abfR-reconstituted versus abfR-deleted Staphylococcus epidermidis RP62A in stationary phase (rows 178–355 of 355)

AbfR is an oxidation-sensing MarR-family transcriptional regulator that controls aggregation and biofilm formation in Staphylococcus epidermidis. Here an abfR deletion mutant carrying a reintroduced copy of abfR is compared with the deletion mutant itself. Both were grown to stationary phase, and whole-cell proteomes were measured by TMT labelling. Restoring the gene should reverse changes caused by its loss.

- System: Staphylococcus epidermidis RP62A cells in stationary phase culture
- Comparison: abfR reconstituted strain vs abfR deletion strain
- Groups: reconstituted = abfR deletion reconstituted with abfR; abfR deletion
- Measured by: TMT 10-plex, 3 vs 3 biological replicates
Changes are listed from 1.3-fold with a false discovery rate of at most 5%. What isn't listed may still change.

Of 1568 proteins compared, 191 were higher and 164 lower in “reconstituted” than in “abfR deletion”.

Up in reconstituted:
- serA D-3-phosphoglycerate dehydrogenase — 1.5×, 3/3 agree
- tyrA Prephenate dehydrogenase — 1.5×, 3/3 agree
- katA Catalase — 1.5×, 3/3 agree
- SERP1156 ComE operon protein 2 — 1.5×, 3/3 agree
- metE 5-methyltetrahydropteroyltriglutamate--homocysteine methyltransferase — 1.5×, 3/3 agree
- gldA Glycerol dehydrogenase — 1.5×, 3/3 agree
- SERP1972 Transcriptional regulator, AraC family — 1.5×, 3/3 agree
- mqo1 Probable malate:quinone oxidoreductase 1 — 1.5×, 3/3 agree
- betB Betaine-aldehyde dehydrogenase — 1.5×, 3/3 agree
- nth Endonuclease III — 1.5×, 3/3 agree
- pgi Glucose-6-phosphate isomerase — 1.5×, 3/3 agree
- vraA Putative long chain fatty acid-CoA ligase VraA — 1.5×, 3/3 agree
- SERP0927 Amino acid carrier protein — 1.5×, 3/3 agree
- ilvD Dihydroxy-acid dehydratase — 1.5×, 3/3 agree
- metN1 Methionine import ATP-binding protein MetN 1 — 1.5×, 3/3 agree
- SERP1475 ABC transporter, ATP-binding protein — 1.5×, 3/3 agree
- SERP2149 Zinc-ribbon domain-containing protein — 1.5×, 3/3 agree
- sat Sulfate adenylyltransferase — 1.5×, 3/3 agree
- pepA Glutamyl-aminopeptidase — 1.5×, 3/3 agree
- SERP1686 Membrane protein, putative — 1.5×, 3/3 agree
- SERP0103 MutT/nudix family protein — 1.5×, 3/3 agree
- SERP2265 Organic hydroperoxide resistance protein-like 2 — 1.5×, 3/3 agree
- SERP1720 UPF0340 protein SERP1720 — 1.5×, 3/3 agree
- qoxA Probable quinol oxidase subunit 2 — 1.5×, 3/3 agree
- SERP0115 Nucleoid-associated protein SERP0115 — 1.5×, 3/3 agree
- SERP0122 DNA polymerase III subunit delta' — 1.4×, 3/3 agree
- SERP0244 Oxidoreductase, aldo/keto reductase family — 1.4×, 3/3 agree
- SERP2338 Putative long chain fatty acid-CoA ligase VraA — 1.4×, 3/3 agree
- pxpA 5-oxoprolinase subunit A — 1.4×, 3/3 agree
- lip Lipase — 1.4×, 3/3 agree
- SERP2148 Membrane-associated protein — 1.4×, 3/3 agree
- SERP2253 Probable succinyl-diaminopimelate desuccinylase — 1.4×, 3/3 agree
- folE2 GTP cyclohydrolase FolE2 — 1.4×, 3/3 agree
- SERP1169 Acetyl-CoA carboxylase, biotin carboxylase, putative — 1.4×, 3/3 agree
- SERP1298 Smooth muscle caldesmon — 1.4×, 3/3 agree
- cysK Cysteine synthase — 1.4×, 3/3 agree
- SERP1913 Activator of Hsp90 ATPase homologue 1/2-like C-terminal domain-containing protein — 1.4×, 3/3 agree
- SERP1094 Proline dipeptidase — 1.4×, 3/3 agree
- SERP0213 Bacillithiol biosynthesis deacetylase BshB2 — 1.4×, 3/3 agree
- SERP1983 GAF domain-containing protein — 1.4×, 3/3 agree
- SERP0028 DUF3169 family protein — 1.4×, 3/3 agree
- SERP1170 Acetyl-CoA carboxylase, biotin carboxyl carrier protein, putative — 1.4×, 3/3 agree
- SERP2175 Amidohydrolase family protein — 1.4×, 3/3 agree
- SERP0857 Pyruvate ferredoxin oxidoreductase, beta subunit — 1.4×, 3/3 agree
- hssR Heme response regulator HssR — 1.4×, 3/3 agree
- tpx Thiol peroxidase — 1.4×, 3/3 agree
- SERP1282 GAF domain protein — 1.4×, 3/3 agree
- SERP0214 DUF1806 family protein — 1.4×, 3/3 agree
- drp35 Lactonase drp35 — 1.4×, 3/3 agree
- pdxS Pyridoxal 5'-phosphate synthase subunit PdxS — 1.4×, 3/3 agree
- SERP0923 Uncharacterized protein SERP0923 — 1.4×, 3/3 agree
- SERP0338 AraC effector-binding domain-containing protein — 1.4×, 3/3 agree
- dapH 2,3,4,5-tetrahydropyridine-2,6-dicarboxylate N-acetyltransferase — 1.4×, 3/3 agree
- SERP2314 UPF0312 protein SERP2314 — 1.4×, 3/3 agree
- SERP0217 SIS domain protein — 1.4×, 3/3 agree
- SERP0033 Cyclase, putative — 1.4×, 3/3 agree
- SERP1740 Peptidase M20 domain-containing protein 2 — 1.4×, 3/3 agree
- pepF Oligopeptidase F — 1.4×, 3/3 agree
- chdC Coproheme decarboxylase — 1.4×, 3/3 agree
- SERP2311 Acetyltransferase, GNAT family — 1.4×, 3/3 agree
- SERP0975 XpaC protein, putative — 1.4×, 3/3 agree
- SERP0856 Pyruvate ferredoxin oxidoreductase, alpha subunit — 1.4×, 3/3 agree
- mqo3 Probable malate:quinone oxidoreductase 3 — 1.4×, 3/3 agree
- crr PTS system glucose-specific EIIA component — 1.4×, 3/3 agree
- SERP2049 Uncharacterized oxidoreductase SERP2049 — 1.4×, 3/3 agree
- SERP0107 Transcriptional regulatory protein GltC, putative — 1.4×, 3/3 agree
- SERP1270 UPF0173 metal-dependent hydrolase SERP1270 — 1.4×, 3/3 agree
- SERP2330 Thiamine pyrimidine synthase — 1.4×, 3/3 agree
- SERP2015 Peptidase C39-like domain-containing protein — 1.4×, 3/3 agree
- pyrR Bifunctional protein PyrR — 1.4×, 3/3 agree
- SERP2278 Accessory Sec system protein Asp2 — 1.4×, 3/3 agree
- SERP2041 Glutamate synthase-related protein — 1.4×, 3/3 agree
- SERP1018 DUF1798 family protein — 1.3×, 3/3 agree
- SERP1308 Aminoglycoside phosphotransferase domain-containing protein — 1.3×, 3/3 agree
- carA Carbamoyl phosphate synthase small chain — 1.3×, 3/3 agree
- dnaN Beta sliding clamp — 1.3×, 3/3 agree
- qoxB Probable quinol oxidase subunit 1 — 1.3×, 3/3 agree
- SERP1126 tRNA methyltransferase — 1.3×, 3/3 agree
- SERP0218 Hydrolase, haloacid dehalogenase-like family — 1.3×, 3/3 agree
- gltD Glutamate synthase, small subunit — 1.3×, 3/3 agree
- thiM Hydroxyethylthiazole kinase — 1.3×, 3/3 agree
- SERP0438 Epimerase family protein SERP0438 — 1.3×, 3/3 agree
- fabZ 3-hydroxyacyl-[acyl-carrier-protein] dehydratase FabZ — 1.3×, 3/3 agree
- SERP2420 PepSY domain-containing protein — 1.3×, 3/3 agree
- fbp Fructose-1,6-bisphosphatase class 3 — 1.3×, 3/3 agree
- SERP0022 Lipoprotein — 1.3×, 3/3 agree
- xpt Xanthine phosphoribosyltransferase — 1.3×, 3/3 agree
- pdhA Pyruvate dehydrogenase E1 component subunit alpha — 1.3×, 3/3 agree
- aldA-1 Aldehyde dehydrogenase — 1.3×, 3/3 agree
- abcA ABC transporter, ATP-binding/permease protein — 1.3×, 3/3 agree
- lipA Lipoyl synthase — 1.3×, 3/3 agree
- SERP2090 Phosphinothricin acetyltransferase, putative — 1.3×, 3/3 agree
- SERP1757 Calcineurin-like phosphoesterase domain-containing protein — 1.3×, 3/3 agree
- SERP0216 3-hexulose-6-phosphate synthase — 1.3×, 3/3 agree
- SERP2257 3-oxoacyl-[acyl-carrier-protein] reductase FabG — 1.3×, 3/3 agree
- SERP2382 FAD:protein FMN transferase — 1.3×, 3/3 agree
- nirR Transcriptional regulator NirR — 1.3×, 3/3 agree
- SERP0335 Cytokinin riboside 5'-monophosphate phosphoribohydrolase — 1.3×, 3/3 agree
- SERP2345 Dihydroxyacetone kinase family protein — 1.3×, 3/3 agree
- SERP0095 Trans-sulfuration enzyme family protein — 1.3×, 3/3 agree
- uraA Uracil permease — 1.3×, 3/3 agree
- SERP0541 General stress protein 13 — 1.3×, 3/3 agree

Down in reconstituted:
- spxH ClpXP adapter protein SpxH — 1.4×, 3/3 agree
- nadK NAD kinase — 1.4×, 3/3 agree
- SERP1781 Sialic acid synthase — 1.4×, 3/3 agree
- SERP2199 5,10-methylene-tetrahydrofolate dehydrogenase — 1.4×, 3/3 agree
- SERP0467 Uncharacterized protein — 1.4×, 3/3 agree
- rsfS Ribosomal silencing factor RsfS — 1.4×, 3/3 agree
- SERP1030 Zinc metallopeptidase — 1.4×, 3/3 agree
- SERP1129 Putative pyruvate, phosphate dikinase regulatory protein 1 — 1.4×, 3/3 agree
- tagA N-acetylglucosaminyldiphosphoundecaprenol N-acetyl-beta-D-mannosaminyltransferase — 1.4×, 3/3 agree
- floA Flotillin-like protein FloA — 1.4×, 3/3 agree
- guaC GMP reductase — 1.4×, 3/3 agree
- metN2 Methionine import ATP-binding protein MetN 2 — 1.4×, 3/3 agree
- greA Transcription elongation factor GreA — 1.4×, 3/3 agree
- fmhA Aminoacyltransferase FemA — 1.4×, 3/3 agree
- moaE Molybdopterin synthase catalytic subunit — 1.4×, 3/3 agree
- SERP0308 Branched-chain amino acid transport system II carrier protein — 1.4×, 3/3 agree
- SERP1738 DUF2750 domain-containing protein — 1.4×, 3/3 agree
- SERP0273 Hydrolase, alpha/beta hydrolase fold family — 1.4×, 3/3 agree
- engB Probable GTP-binding protein EngB — 1.4×, 3/3 agree
- accC Biotin carboxylase — 1.4×, 3/3 agree
- SERP2142 Amino acid permease family protein — 1.4×, 3/3 agree
- rpmE2 Large ribosomal subunit protein bL31B — 1.4×, 3/3 agree
- divIB Cell division protein DivIB — 1.4×, 3/3 agree
- murE UDP-N-acetylmuramoyl-L-alanyl-D-glutamate--L-lysine ligase — 1.4×, 3/3 agree
- rplI Large ribosomal subunit protein bL9 — 1.4×, 3/3 agree
- SERP0403 Transferrin receptor — 1.4×, 3/3 agree
- SERP0700 Uncharacterized protein — 1.4×, 3/3 agree
- msrA-1 Peptide methionine sulfoxide reductase MsrA — 1.4×, 3/3 agree
- spsA Signal peptidase I — 1.4×, 3/3 agree
- nrdD Anaerobic ribonucleoside-triphosphate reductase — 1.4×, 3/3 agree
- SERP1962 Alcohol dehydrogenase, zinc-containing — 1.4×, 3/3 agree
- SERP1384 DNA-binding response regulator, LuxR family — 1.4×, 3/3 agree
- accA Acetyl-coenzyme A carboxylase carboxyl transferase subunit alpha — 1.4×, 3/3 agree
- SERP0893 NERD domain-containing protein — 1.4×, 3/3 agree
- SERP2066 DUF2188 domain-containing protein — 1.4×, 3/3 agree
- SERP0482 Nitroreductase family protein — 1.4×, 3/3 agree
- SERP2224 Metallothionein 2-related protein — 1.4×, 3/3 agree
- lyrA Lysostaphin resistance protein A — 1.3×, 3/3 agree
- SERP1916 Flavin reductase like domain-containing protein — 1.3×, 3/3 agree
- aroK Shikimate kinase — 1.3×, 3/3 agree
- SERP1191 HesA/MoeB/ThiF family protein — 1.3×, 3/3 agree
- lipM Octanoyltransferase LipM — 1.3×, 3/3 agree
- srrB Sensor protein SrrB — 1.3×, 3/3 agree
- murG UDP-N-acetylglucosamine--N-acetylmuramyl-(pentapeptide) pyrophosphoryl-undecaprenol N-acetylglucosamine transferase — 1.3×, 3/3 agree
- SERP2029 Amino acid ABC transporter, amino acid-binding protein — 1.3×, 3/3 agree
- SERP2241 Transcriptional regulator, putative — 1.3×, 3/3 agree
- pfkA ATP-dependent 6-phosphofructokinase — 1.3×, 3/3 agree
- graR Response regulator protein GraR — 1.3×, 3/3 agree
- mutS2 Endonuclease MutS2 — 1.3×, 3/3 agree
- SERP0357 Transcriptional regulator, DeoR family — 1.3×, 3/3 agree
- SERP1658 ABC transporter, ATP-binding protein — 1.3×, 3/3 agree
- SERP1329 FAD-dependent urate hydroxylase HpyO/Asp monooxygenase CreE-like FAD/NAD(P)-binding domain-containing protein — 1.3×, 3/3 agree
- apt Adenine phosphoribosyltransferase — 1.3×, 3/3 agree
- SERP1074 Putative aromatic acid exporter C-terminal domain-containing protein — 1.3×, 3/3 agree
- SERP1086 Uncharacterized protein — 1.3×, 3/3 agree
- acpP Acyl carrier protein — 1.3×, 3/3 agree
- cvfB Conserved virulence factor B — 1.3×, 3/3 agree
- secD Multifunctional fusion protein — 1.3×, 3/3 agree
- infC Translation initiation factor IF-3 — 1.3×, 3/3 agree
- pbp2 Penicillin-binding protein 2 — 1.3×, 3/3 agree
- SERP2445 Uncharacterized lipoprotein SERP2445 — 1.3×, 3/3 agree
- sarR Staphylococcal accessory regulator R — 1.3×, 3/3 agree
- SERP0685 Transcriptional regulator, Cro/CI family — 1.3×, 3/3 agree
- xseB Exodeoxyribonuclease 7 small subunit — 1.3×, 3/3 agree
- SERP2401 Serine protease — 1.3×, 3/3 agree
- cdd Cytidine deaminase — 1.3×, 3/3 agree
- SERP2137 Membrane protein, putative — 1.3×, 3/3 agree
- rplM Large ribosomal subunit protein uL13 — 1.3×, 3/3 agree
- SERP1180 Putative pre-16S rRNA nuclease — 1.3×, 3/3 agree
- tcaR Transcriptional regulator TcaR — 1.3×, 3/3 agree
- SERP2288 5'-nucleotidase family protein — 1.3×, 3/3 agree
- SERP1421 Ribonuclease BN, putative — 1.3×, 3/3 agree
- SERP1038 Polyprenyl synthetase — 1.3×, 3/3 agree
- ltaS Lipoteichoic acid synthase — 1.3×, 3/3 agree
- ssaA1 Staphylococcal secretory antigen SsaA — 1.3×, 3/3 agree
- SERP0791 Uncharacterized protein — 1.3×, 3/3 agree